TRAF2 (TNF receptor associated factor 2), Equus caballus

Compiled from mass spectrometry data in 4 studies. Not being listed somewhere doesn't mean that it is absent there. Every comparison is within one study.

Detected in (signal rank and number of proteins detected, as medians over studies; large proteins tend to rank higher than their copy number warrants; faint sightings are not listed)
  deep digital flexor tendon | #780 of 3900 (1 study)
  superficial digital flexor tendon | #950 of 4600 (1 study)
  common digital extensor tendon | #980 of 3800 (1 study)
  articular cartilage | #930 of 3000 (1 study)
  right atrium | #1500 of 3000 (1 study)
  left atrium | #1700 of 3100 (1 study)
  left ventricle | #1900 of 2700 (1 study)

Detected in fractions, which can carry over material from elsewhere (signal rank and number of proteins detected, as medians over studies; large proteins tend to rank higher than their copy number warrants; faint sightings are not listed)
  blood plasma, depleted of abundant proteins | #140 of 930 (1 study)